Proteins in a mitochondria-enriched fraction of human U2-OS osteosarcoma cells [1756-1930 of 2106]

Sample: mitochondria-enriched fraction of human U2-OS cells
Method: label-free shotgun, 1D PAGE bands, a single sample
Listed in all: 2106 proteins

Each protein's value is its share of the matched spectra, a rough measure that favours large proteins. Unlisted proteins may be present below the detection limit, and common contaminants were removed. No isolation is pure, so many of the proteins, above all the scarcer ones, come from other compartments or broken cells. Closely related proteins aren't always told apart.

{"gene": "DNAJC2", "protein name": "DnaJ homolog subfamily C member 2", "abundance (ppm)": 83, "annotated in": "nucleus and cytoplasm"}
{"gene": "GCDH", "protein name": "Glutaryl-CoA dehydrogenase, mitochondrial", "abundance (ppm)": 83, "annotated in": "mitochondrion"}
{"gene": "FPGS", "protein name": "Folylpolyglutamate synthase, mitochondrial", "abundance (ppm)": 83, "annotated in": "mitochondrion and cytoplasm"}
{"gene": "PDK1", "protein name": "[Pyruvate dehydrogenase (acetyl-transferring)] kinase isozyme 1, mitochondrial", "abundance (ppm)": 83, "annotated in": "mitochondrion"}
{"gene": "PKN2", "protein name": "Serine/threonine-protein kinase N2", "abundance (ppm)": 83, "annotated in": "cytoplasm and nucleus"}
{"gene": "DNAJC15", "protein name": "DnaJ homolog subfamily C member 15", "abundance (ppm)": 83, "annotated in": "mitochondrion"}
{"gene": "NOP58", "protein name": "Nucleolar protein 58", "abundance (ppm)": 83, "annotated in": "nucleus and nucleolus"}
{"gene": "ACADL", "protein name": "Long-chain specific acyl-CoA dehydrogenase, mitochondrial", "abundance (ppm)": 83, "annotated in": "mitochondrion"}
{"gene": "SAR1A", "protein name": "Small COPII coat GTPase SAR1A", "abundance (ppm)": 83, "annotated in": "endoplasmic reticulum and Golgi"}
{"gene": "ISCA2", "protein name": "Iron-sulfur cluster assembly 2 homolog, mitochondrial", "abundance (ppm)": 83, "annotated in": "mitochondrion"}
{"gene": "ANXA6", "protein name": "Annexin A6", "abundance (ppm)": 83, "annotated in": "cytoplasm and melanosome"}
{"gene": "MTRES1", "protein name": "Mitochondrial transcription rescue factor 1", "abundance (ppm)": 83, "annotated in": "mitochondrion"}
{"gene": "SLC30A5", "protein name": "Proton-coupled zinc antiporter SLC30A5", "abundance (ppm)": 83, "annotated in": "Golgi and cytoplasmic vesicle"}
{"gene": "RDX", "protein name": "Radixin", "abundance (ppm)": 83, "annotated in": "cell membrane and cytoplasm"}
{"gene": "LCLAT1", "protein name": "Lysocardiolipin acyltransferase 1", "abundance (ppm)": 83, "annotated in": "endoplasmic reticulum"}
{"gene": "COG2", "protein name": "Conserved oligomeric Golgi complex subunit 2", "abundance (ppm)": 83, "annotated in": "Golgi"}
{"gene": "DCTN2", "protein name": "Dynactin subunit 2", "abundance (ppm)": 83, "annotated in": "cytoplasm and cytoskeleton"}
{"gene": "PSMD2", "protein name": "26S proteasome non-ATPase regulatory subunit 2", "abundance (ppm)": 83, "annotated in": ""}
{"gene": "LIG1", "protein name": "DNA ligase 1", "abundance (ppm)": 83, "annotated in": "nucleus"}
{"gene": "AHCY", "protein name": "Adenosylhomocysteinase", "abundance (ppm)": 83, "annotated in": "cytoplasm and melanosome"}
{"gene": "ARPC2", "protein name": "Actin-related protein 2/3 complex subunit 2", "abundance (ppm)": 83, "annotated in": "cytoplasm and cytoskeleton"}
{"gene": "ABCF2", "protein name": "ATP-binding cassette sub-family F member 2", "abundance (ppm)": 83, "annotated in": ""}
{"gene": "TMEM87A", "protein name": "Transmembrane protein 87A", "abundance (ppm)": 83, "annotated in": "cell membrane and Golgi"}
{"gene": "OSBPL5", "protein name": "Oxysterol-binding protein-related protein 5", "abundance (ppm)": 83, "annotated in": "endoplasmic reticulum"}
{"gene": "NOP56", "protein name": "Nucleolar protein 56", "abundance (ppm)": 83, "annotated in": "nucleus and nucleolus"}
{"gene": "DNM1", "protein name": "Dynamin-1", "abundance (ppm)": 83, "annotated in": "cell membrane and membrane"}
{"gene": "STMN1", "protein name": "Stathmin", "abundance (ppm)": 83, "annotated in": "cytoplasm and cytoskeleton"}
{"gene": "PRC1", "protein name": "Protein regulator of cytokinesis 1", "abundance (ppm)": 83, "annotated in": "nucleus and cytoplasm"}
{"gene": "TTC17", "protein name": "Tetratricopeptide repeat protein 17", "abundance (ppm)": 83, "annotated in": "cytoplasm and cell membrane"}
{"gene": "PRDX6", "protein name": "Peroxiredoxin-6", "abundance (ppm)": 83, "annotated in": "cytoplasm and lysosome"}
{"gene": "ATP2C1", "protein name": "Calcium-transporting ATPase type 2C member 1", "abundance (ppm)": 83, "annotated in": "Golgi"}
{"gene": "ADGRE5", "protein name": "Adhesion G protein-coupled receptor E5", "abundance (ppm)": 83, "annotated in": "cell membrane and secreted"}
{"gene": "EPHB4", "protein name": "Ephrin type-B receptor 4", "abundance (ppm)": 83, "annotated in": "cell membrane"}
{"gene": "LIG3", "protein name": "DNA ligase 3", "abundance (ppm)": 83, "annotated in": "mitochondrion and nucleus"}
{"gene": "CSKMT", "protein name": "Citrate synthase-lysine N-methyltransferase CSKMT, mitochondrial", "abundance (ppm)": 83, "annotated in": "mitochondrion"}
{"gene": "CIT", "protein name": "Citron Rho-interacting kinase", "abundance (ppm)": 83, "annotated in": "cytoplasm"}
{"gene": "MAGEC1", "protein name": "Melanoma-associated antigen C1", "abundance (ppm)": 83, "annotated in": "cytoplasm"}
{"gene": "PEX3", "protein name": "Peroxisomal biogenesis factor 3", "abundance (ppm)": 83, "annotated in": "peroxisome"}
{"gene": "C1GALT1C1", "protein name": "C1GALT1-specific chaperone 1", "abundance (ppm)": 83, "annotated in": "membrane"}
{"gene": "UBXN4", "protein name": "UBX domain-containing protein 4", "abundance (ppm)": 83, "annotated in": "endoplasmic reticulum and nucleus"}
{"gene": "APOO", "protein name": "MICOS complex subunit MIC26", "abundance (ppm)": 83, "annotated in": "mitochondrion and secreted"}
{"gene": "CDC42EP4", "protein name": "Cdc42 effector protein 4", "abundance (ppm)": 83, "annotated in": "endomembrane system and cytoplasm"}
{"gene": "VAMP7", "protein name": "Vesicle-associated membrane protein 7", "abundance (ppm)": 83, "annotated in": "cytoplasmic vesicle and secretory vesicle membrane"}
{"gene": "STAT3", "protein name": "Signal transducer and activator of transcription 3", "abundance (ppm)": 83, "annotated in": "cytoplasm and nucleus"}
{"gene": "ATL1", "protein name": "Atlastin-1", "abundance (ppm)": 83, "annotated in": "endoplasmic reticulum and Golgi"}
{"gene": "ARPC1B", "protein name": "Actin-related protein 2/3 complex subunit 1B", "abundance (ppm)": 83, "annotated in": "cytoplasm and cytoskeleton"}
{"gene": "SPNS1", "protein name": "Protein spinster homolog 1", "abundance (ppm)": 83, "annotated in": "lysosome and mitochondrion"}
{"gene": "TTYH3", "protein name": "Protein tweety homolog 3", "abundance (ppm)": 83, "annotated in": "cell membrane"}
{"gene": "STRAP", "protein name": "Serine-threonine kinase receptor-associated protein", "abundance (ppm)": 83, "annotated in": "cytoplasm and nucleus"}
{"gene": "IGFBP7", "protein name": "Insulin-like growth factor-binding protein 7", "abundance (ppm)": 83, "annotated in": "secreted"}
{"gene": "NUP54", "protein name": "Nucleoporin p54", "abundance (ppm)": 83, "annotated in": "nucleus and nuclear pore complex"}
{"gene": "PNPO", "protein name": "Pyridoxine-5'-phosphate oxidase", "abundance (ppm)": 83, "annotated in": ""}
{"gene": "ATP6V1D", "protein name": "V-type proton ATPase subunit D", "abundance (ppm)": 83, "annotated in": "membrane and cytoplasmic vesicle"}
{"gene": "RINT1", "protein name": "RAD50-interacting protein 1", "abundance (ppm)": 83, "annotated in": "cytoplasm and endoplasmic reticulum"}
{"gene": "GIPC1", "protein name": "PDZ domain-containing protein GIPC1", "abundance (ppm)": 83, "annotated in": "cytoplasm and membrane"}
{"gene": "POLR1A", "protein name": "DNA-directed RNA polymerase I subunit RPA1", "abundance (ppm)": 83, "annotated in": "nucleus and nucleolus"}
{"gene": "DOCK7", "protein name": "Dedicator of cytokinesis protein 7", "abundance (ppm)": 83, "annotated in": "cell projection and axon"}
{"gene": "ARFGAP1", "protein name": "ADP-ribosylation factor GTPase-activating protein 1", "abundance (ppm)": 83, "annotated in": "cytoplasm and Golgi"}
{"gene": "MMP14", "protein name": "Matrix metalloproteinase-14", "abundance (ppm)": 83, "annotated in": "cell membrane and melanosome"}
{"gene": "UHRF1", "protein name": "E3 ubiquitin-protein ligase UHRF1", "abundance (ppm)": 83, "annotated in": "nucleus"}
{"gene": "SEC62", "protein name": "Translocation protein SEC62", "abundance (ppm)": 83, "annotated in": "endoplasmic reticulum"}
{"gene": "RAB15", "protein name": "Ras-related protein Rab-15", "abundance (ppm)": 83, "annotated in": "cell membrane"}
{"gene": "COL2A1", "protein name": "Collagen alpha-1(II) chain", "abundance (ppm)": 83, "annotated in": "secreted and extracellular space"}
{"gene": "PNO1", "protein name": "RNA-binding protein PNO1", "abundance (ppm)": 83, "annotated in": "nucleus and nucleolus"}
{"gene": "NFXL1", "protein name": "NF-X1-type zinc finger protein NFXL1", "abundance (ppm)": 83, "annotated in": "membrane"}
{"gene": "ACP6", "protein name": "Lysophosphatidic acid phosphatase type 6", "abundance (ppm)": 83, "annotated in": "mitochondrion"}
{"gene": "TARDBP", "protein name": "TAR DNA-binding protein 43", "abundance (ppm)": 83, "annotated in": "nucleus and cytoplasm"}
{"gene": "RSAD1", "protein name": "Radical S-adenosyl methionine domain-containing protein 1, mitochondrial", "abundance (ppm)": 83, "annotated in": "mitochondrion"}
{"gene": "COA1", "protein name": "Cytochrome c oxidase assembly factor 1 homolog", "abundance (ppm)": 83, "annotated in": "mitochondrion"}
{"gene": "CCNB1", "protein name": "G2/mitotic-specific cyclin-B1", "abundance (ppm)": 83, "annotated in": "cytoplasm and nucleus"}
{"gene": "MCM3", "protein name": "DNA replication licensing factor MCM3", "abundance (ppm)": 83, "annotated in": "nucleus and chromosome"}
{"gene": "UNC13D", "protein name": "Protein unc-13 homolog D", "abundance (ppm)": 83, "annotated in": "cytoplasm and membrane"}
{"gene": "SLC38A2", "protein name": "Sodium-coupled neutral amino acid symporter 2", "abundance (ppm)": 83, "annotated in": "cell membrane"}
{"gene": "MIEF2", "protein name": "Mitochondrial dynamics protein MID49", "abundance (ppm)": 83, "annotated in": "mitochondrion"}
{"gene": "NDUFB6", "protein name": "NADH dehydrogenase [ubiquinone] 1 beta subcomplex subunit 6", "abundance (ppm)": 83, "annotated in": "mitochondrion"}
{"gene": "PLGRKT", "protein name": "Plasminogen receptor (KT)", "abundance (ppm)": 83, "annotated in": "cell membrane"}
{"gene": "ODF2", "protein name": "Outer dense fiber protein 2", "abundance (ppm)": 83, "annotated in": "cytoplasm and cytoskeleton"}
{"gene": "TCOF1", "protein name": "Treacle protein", "abundance (ppm)": 83, "annotated in": "nucleus and nucleolus"}
{"gene": "RPS16", "protein name": "Small ribosomal subunit protein uS9", "abundance (ppm)": 83, "annotated in": "cytoplasm and nucleus"}
{"gene": "TMEM126B", "protein name": "Complex I assembly factor TMEM126B, mitochondrial", "abundance (ppm)": 83, "annotated in": "mitochondrion"}
{"gene": "POMGNT2", "protein name": "Protein O-linked-mannose beta-1,4-N-acetylglucosaminyltransferase 2", "abundance (ppm)": 83, "annotated in": "endoplasmic reticulum"}
{"gene": "FAM185A", "protein name": "Protein FAM185A", "abundance (ppm)": 83, "annotated in": ""}
{"gene": "PSMB5", "protein name": "Proteasome subunit beta type-5", "abundance (ppm)": 83, "annotated in": "cytoplasm and nucleus"}
{"gene": "GDAP1", "protein name": "Ganglioside-induced differentiation-associated protein 1", "abundance (ppm)": 83, "annotated in": "mitochondrion and cytoplasm"}
{"gene": "TIMP1", "protein name": "Metalloproteinase inhibitor 1", "abundance (ppm)": 83, "annotated in": "secreted"}
{"gene": "RALB", "protein name": "Ras-related protein Ral-B", "abundance (ppm)": 83, "annotated in": "cell membrane and midbody"}
{"gene": "RPS15A", "protein name": "Small ribosomal subunit protein uS8", "abundance (ppm)": 83, "annotated in": "cytoplasm and nucleus"}
{"gene": "PDSS2", "protein name": "All trans-polyprenyl-diphosphate synthase PDSS2", "abundance (ppm)": 83, "annotated in": "mitochondrion"}
{"gene": "TAMM41", "protein name": "Phosphatidate cytidylyltransferase, mitochondrial", "abundance (ppm)": 83, "annotated in": "mitochondrion"}
{"gene": "HIP1", "protein name": "Huntingtin-interacting protein 1", "abundance (ppm)": 83, "annotated in": "cytoplasm and nucleus"}
{"gene": "PI4K2A", "protein name": "Phosphatidylinositol 4-kinase type 2-alpha", "abundance (ppm)": 83, "annotated in": "Golgi and membrane raft"}
{"gene": "PSMC2", "protein name": "26S proteasome regulatory subunit 7", "abundance (ppm)": 83, "annotated in": "cytoplasm"}
{"gene": "PDGFRB", "protein name": "Platelet-derived growth factor receptor beta", "abundance (ppm)": 83, "annotated in": "cell membrane and cytoplasmic vesicle"}
{"gene": "RETSAT", "protein name": "All-trans-retinol 13,14-reductase", "abundance (ppm)": 83, "annotated in": "endoplasmic reticulum"}
{"gene": "CNNM3", "protein name": "Metal transporter CNNM3", "abundance (ppm)": 83, "annotated in": "cell membrane"}
{"gene": "LRRC8C", "protein name": "Volume-regulated anion channel subunit LRRC8C", "abundance (ppm)": 83, "annotated in": "cell membrane and endoplasmic reticulum"}
{"gene": "TMED5", "protein name": "Transmembrane emp24 domain-containing protein 5", "abundance (ppm)": 83, "annotated in": "endoplasmic reticulum and Golgi"}
{"gene": "MYG1", "protein name": "MYG1 exonuclease", "abundance (ppm)": 83, "annotated in": "nucleus and nucleoplasm"}
{"gene": "SNX3", "protein name": "Sorting nexin-3", "abundance (ppm)": 83, "annotated in": "early endosome and cytoplasmic vesicle"}
{"gene": "RALA", "protein name": "Ras-related protein Ral-A", "abundance (ppm)": 83, "annotated in": "cell membrane and cleavage furrow"}
{"gene": "PRKAG1", "protein name": "5'-AMP-activated protein kinase subunit gamma-1", "abundance (ppm)": 83, "annotated in": ""}
{"gene": "EDEM3", "protein name": "ER degradation-enhancing alpha-mannosidase-like protein 3", "abundance (ppm)": 83, "annotated in": "endoplasmic reticulum"}
{"gene": "MTRF1L", "protein name": "Peptide chain release factor 1-like, mitochondrial", "abundance (ppm)": 83, "annotated in": "mitochondrion"}
{"gene": "CENPF", "protein name": "Centromere protein F", "abundance (ppm)": 83, "annotated in": "cytoplasm and perinuclear region"}
{"gene": "TCEA1", "protein name": "Transcription elongation factor A protein 1", "abundance (ppm)": 83, "annotated in": "nucleus"}
{"gene": "S100A10", "protein name": "Protein S100-A10", "abundance (ppm)": 83, "annotated in": ""}
{"gene": "NME6", "protein name": "Nucleoside diphosphate kinase 6", "abundance (ppm)": 83, "annotated in": ""}
{"gene": "TOMM6", "protein name": "Mitochondrial import receptor subunit TOM6 homolog", "abundance (ppm)": 83, "annotated in": "mitochondrion"}
{"gene": "RPSA", "protein name": "Small ribosomal subunit protein uS2", "abundance (ppm)": 83, "annotated in": "cell membrane and cytoplasm"}
{"gene": "EIF4G2", "protein name": "Eukaryotic translation initiation factor 4 gamma 2", "abundance (ppm)": 83, "annotated in": ""}
{"gene": "EHHADH", "protein name": "Peroxisomal bifunctional enzyme", "abundance (ppm)": 83, "annotated in": "peroxisome"}
{"gene": "ISCA1", "protein name": "Iron-sulfur cluster assembly 1 homolog, mitochondrial", "abundance (ppm)": 83, "annotated in": "mitochondrion"}
{"gene": "EPPK1", "protein name": "Epiplakin", "abundance (ppm)": 83, "annotated in": "cytoplasm and cytoskeleton"}
{"gene": "ANXA11", "protein name": "Annexin A11", "abundance (ppm)": 83, "annotated in": "cytoplasm and melanosome"}
{"gene": "WASF2", "protein name": "Actin-binding protein WASF2", "abundance (ppm)": 83, "annotated in": "cytoplasm and cytoskeleton"}
{"gene": "EGFR", "protein name": "Epidermal growth factor receptor", "abundance (ppm)": 83, "annotated in": "cell membrane and endoplasmic reticulum"}
{"gene": "DOCK5", "protein name": "Dedicator of cytokinesis protein 5", "abundance (ppm)": 83, "annotated in": "cytoplasm and cell membrane"}
{"gene": "UPF1", "protein name": "Regulator of nonsense transcripts 1", "abundance (ppm)": 83, "annotated in": "cytoplasm and p-body"}
{"gene": "NHP2", "protein name": "H/ACA ribonucleoprotein complex subunit 2", "abundance (ppm)": 83, "annotated in": "nucleus and nucleolus"}
{"gene": "AGPAT1", "protein name": "1-acyl-sn-glycerol-3-phosphate acyltransferase alpha", "abundance (ppm)": 83, "annotated in": "endoplasmic reticulum"}
{"gene": "FUCA1", "protein name": "Tissue alpha-L-fucosidase", "abundance (ppm)": 83, "annotated in": "lysosome"}
{"gene": "SRSF3", "protein name": "Serine/arginine-rich splicing factor 3", "abundance (ppm)": 83, "annotated in": "nucleus and cytoplasm"}
{"gene": "RSF1", "protein name": "Remodeling and spacing factor 1", "abundance (ppm)": 83, "annotated in": "nucleus"}
{"gene": "AHSA1", "protein name": "Activator of 90 kDa heat shock protein ATPase homolog 1", "abundance (ppm)": 83, "annotated in": "cytoplasm and cytosol"}
{"gene": "TMEM38B", "protein name": "Trimeric intracellular cation channel type B", "abundance (ppm)": 62, "annotated in": "endoplasmic reticulum"}
{"gene": "COX17", "protein name": "Cytochrome c oxidase copper chaperone", "abundance (ppm)": 62, "annotated in": "mitochondrion and cytoplasm"}
{"gene": "APH1A", "protein name": "Gamma-secretase subunit APH-1A", "abundance (ppm)": 62, "annotated in": "endoplasmic reticulum and Golgi"}
{"gene": "UBLCP1", "protein name": "Ubiquitin-like domain-containing CTD phosphatase 1", "abundance (ppm)": 62, "annotated in": "nucleus"}
{"gene": "NUP85", "protein name": "Nuclear pore complex protein Nup85", "abundance (ppm)": 62, "annotated in": "nucleus and nuclear pore complex"}
{"gene": "ALG9", "protein name": "Alpha-1,2-mannosyltransferase ALG9", "abundance (ppm)": 62, "annotated in": "endoplasmic reticulum"}
{"gene": "DERL2", "protein name": "Derlin-2", "abundance (ppm)": 62, "annotated in": "endoplasmic reticulum"}
{"gene": "UQCC3", "protein name": "Ubiquinol-cytochrome-c reductase complex assembly factor 3", "abundance (ppm)": 62, "annotated in": "mitochondrion"}
{"gene": "CHST3", "protein name": "Carbohydrate sulfotransferase 3", "abundance (ppm)": 62, "annotated in": "Golgi"}
{"gene": "LAMC2", "protein name": "Laminin subunit gamma-2", "abundance (ppm)": 62, "annotated in": "secreted and extracellular space"}
{"gene": "DDX27", "protein name": "Probable ATP-dependent RNA helicase DDX27", "abundance (ppm)": 62, "annotated in": "nucleus and nucleolus"}
{"gene": "GOLGA4", "protein name": "Golgin subfamily A member 4", "abundance (ppm)": 62, "annotated in": "cytoplasm and Golgi"}
{"gene": "LYAR", "protein name": "Cell growth-regulating nucleolar protein", "abundance (ppm)": 62, "annotated in": "nucleus and nucleolus"}
{"gene": "PKP2", "protein name": "Plakophilin-2", "abundance (ppm)": 62, "annotated in": "nucleus and cell junction"}
{"gene": "UBE2S", "protein name": "Ubiquitin-conjugating enzyme E2 S", "abundance (ppm)": 62, "annotated in": ""}
{"gene": "CDK5RAP2", "protein name": "CDK5 regulatory subunit-associated protein 2", "abundance (ppm)": 62, "annotated in": "cytoplasm and cytoskeleton"}
{"gene": "UGT8", "protein name": "2-hydroxyacylsphingosine 1-beta-galactosyltransferase", "abundance (ppm)": 62, "annotated in": "membrane and endoplasmic reticulum"}
{"gene": "TP53I3", "protein name": "Quinone oxidoreductase PIG3", "abundance (ppm)": 62, "annotated in": ""}
{"gene": "POFUT2", "protein name": "GDP-fucose protein O-fucosyltransferase 2", "abundance (ppm)": 62, "annotated in": "endoplasmic reticulum and Golgi"}
{"gene": "CROCC", "protein name": "Rootletin", "abundance (ppm)": 62, "annotated in": "cytoplasm and cytoskeleton"}
{"gene": "DCHS2", "protein name": "Protocadherin-23", "abundance (ppm)": 62, "annotated in": "membrane"}
{"gene": "TOE1", "protein name": "Target of EGR1 protein 1", "abundance (ppm)": 62, "annotated in": "nucleus and nucleolus"}
{"gene": "MOSPD2", "protein name": "Motile sperm domain-containing protein 2", "abundance (ppm)": 62, "annotated in": "endoplasmic reticulum"}
{"gene": "CMAS", "protein name": "N-acylneuraminate cytidylyltransferase", "abundance (ppm)": 62, "annotated in": "nucleus"}
{"gene": "FITM2", "protein name": "Acyl-coenzyme A diphosphatase FITM2", "abundance (ppm)": 62, "annotated in": "endoplasmic reticulum"}
{"gene": "TBL3", "protein name": "Transducin beta-like protein 3", "abundance (ppm)": 62, "annotated in": "nucleus and nucleolus"}
{"gene": "PEX16", "protein name": "Peroxisomal membrane protein PEX16", "abundance (ppm)": 62, "annotated in": "peroxisome"}
{"gene": "SQSTM1", "protein name": "Sequestosome-1", "abundance (ppm)": 62, "annotated in": "cytoplasmic vesicle and autophagosome"}
{"gene": "MYL9", "protein name": "Myosin regulatory light polypeptide 9", "abundance (ppm)": 62, "annotated in": "cytoplasm and cytoskeleton"}
{"gene": "FSTL1", "protein name": "Follistatin-related protein 1", "abundance (ppm)": 62, "annotated in": "secreted"}
{"gene": "PPP2CB/PPP2CA", "protein name": "Serine/threonine-protein phosphatase 2A catalytic subunit beta isoform", "abundance (ppm)": 62, "annotated in": "cytoplasm and nucleus"}
{"gene": "SELENOS", "protein name": "Selenoprotein S", "abundance (ppm)": 62, "annotated in": "endoplasmic reticulum and cytoplasm"}
{"gene": "STXBP3", "protein name": "Syntaxin-binding protein 3", "abundance (ppm)": 62, "annotated in": "cytoplasm and cytosol"}
{"gene": "FAU", "protein name": "Ubiquitin-like FUBI-ribosomal protein eS30 fusion protein", "abundance (ppm)": 62, "annotated in": "cytoplasm and nucleus"}
{"gene": "KPNA6/KPNA1", "protein name": "Importin subunit alpha-7", "abundance (ppm)": 62, "annotated in": ""}
{"gene": "H2BC11/H2BC17/H2BC3/…", "protein name": "Histone H2B type 1-J", "abundance (ppm)": 62, "annotated in": "nucleus and chromosome"}
{"gene": "SCAP", "protein name": "Sterol regulatory element-binding protein cleavage-activating protein", "abundance (ppm)": 62, "annotated in": "endoplasmic reticulum and Golgi"}
{"gene": "CEP128", "protein name": "Centrosomal protein of 128 kDa", "abundance (ppm)": 62, "annotated in": "cytoplasm and cytoskeleton"}
{"gene": "TPST2", "protein name": "Protein-tyrosine sulfotransferase 2", "abundance (ppm)": 62, "annotated in": "Golgi"}
{"gene": "PALM2AKAP2", "protein name": "PALM2-AKAP2 fusion protein", "abundance (ppm)": 62, "annotated in": "apical cell membrane"}
{"gene": "MATN2", "protein name": "Matrilin-2", "abundance (ppm)": 62, "annotated in": "secreted"}
{"gene": "TAPBP", "protein name": "Tapasin", "abundance (ppm)": 62, "annotated in": "endoplasmic reticulum"}
{"gene": "DAPK3", "protein name": "Death-associated protein kinase 3", "abundance (ppm)": 62, "annotated in": "nucleus and pml body"}
{"gene": "ADAM9", "protein name": "Disintegrin and metalloproteinase domain-containing protein 9", "abundance (ppm)": 62, "annotated in": "cell membrane and secreted"}
{"gene": "PIPSL", "protein name": "Putative PIP5K1A and PSMD4-like protein", "abundance (ppm)": 62, "annotated in": "cytoplasm"}
{"gene": "USE1", "protein name": "Vesicle transport protein USE1", "abundance (ppm)": 62, "annotated in": "endoplasmic reticulum"}
{"gene": "C4A", "protein name": "Complement C4-A", "abundance (ppm)": 62, "annotated in": "secreted and synapse"}
{"gene": "ATP2B4", "protein name": "Plasma membrane calcium-transporting ATPase 4", "abundance (ppm)": 62, "annotated in": "cell membrane and cell projection"}
{"gene": "GCC2", "protein name": "GRIP and coiled-coil domain-containing protein 2", "abundance (ppm)": 62, "annotated in": "cytoplasm and Golgi"}
{"gene": "RAB3GAP2", "protein name": "Rab3 GTPase-activating protein non-catalytic subunit", "abundance (ppm)": 62, "annotated in": "cytoplasm and endoplasmic reticulum"}
{"gene": "AKR7A2", "protein name": "Aflatoxin B1 aldehyde reductase member 2", "abundance (ppm)": 62, "annotated in": "mitochondrion and Golgi"}